== yfgJ (Uncharacterized protein YfgJ) in Escherichia coli ==

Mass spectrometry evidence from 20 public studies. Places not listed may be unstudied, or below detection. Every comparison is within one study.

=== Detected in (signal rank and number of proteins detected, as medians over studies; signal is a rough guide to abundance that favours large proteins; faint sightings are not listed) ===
- cultured cells	no. 1200 of 2100 (16 studies, middle half 1000 to 1400)
- cultured cells (Escherichia coli with Escherichia phage hildybeyeler)	no. 1500 of 2400 (1 study)

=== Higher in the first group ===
- nanopillar surface NW-850-5 vs smooth titanium control surface, in Escherichia coli K12 cells recovered from titanium discs after 24 h: 2.7x (n=3)
- tusA deletion vs wild type, in Escherichia coli BW25113 cells grown anaerobically in LB with nitrate: 1.5x (n=3)
- mnmA deletion vs wild type, in Escherichia coli BW25113 cells grown anaerobically in LB with nitrate: 2.1x (n=3)

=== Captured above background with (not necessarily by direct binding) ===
- DXPS pull-down vs blank control, in pull-downs from Escherichia coli MG1655 lysate with His-tag immobilized DXPS: 12x (n=3, technical repeats)